Arabidopsis thaliana Nucleoside hydrolase 3 (NSH3)

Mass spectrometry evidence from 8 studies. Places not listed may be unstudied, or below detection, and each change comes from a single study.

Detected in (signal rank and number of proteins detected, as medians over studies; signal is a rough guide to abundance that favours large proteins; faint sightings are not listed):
* root	rank 2500 of 7100 (4 studies, 2100 to 3900)
* whole plant	rank 3200 of 8400 (2 studies, 720 to 5700)

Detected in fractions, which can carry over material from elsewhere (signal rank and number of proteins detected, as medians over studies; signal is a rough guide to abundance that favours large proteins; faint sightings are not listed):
* leaf, cell wall	rank 670 of 2300 (1 study)

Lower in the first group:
* pNHP2 line vs wild type [leaves of 28-day-old Arabidopsis thaliana plants]: 2.9× (n=3)
* 10 mM KNO3 vs 1 mM KNO3, in Col-0 wild type [roots of 11-day-old Arabidopsis thaliana seedlings]: 1.8× (n=4)
* nitrogen starvation vs control with nitrogen, in atg5 knockout [Arabidopsis thaliana plants]: 2.1× (n=4)
* nitrogen starvation vs control with nitrogen, in atg7 knockout [Arabidopsis thaliana plants]: 2.9× (n=4)
* nitrogen starvation vs control with nitrogen, in atg8 nine-gene mutant [Arabidopsis thaliana plants]: 2.1× (n=4)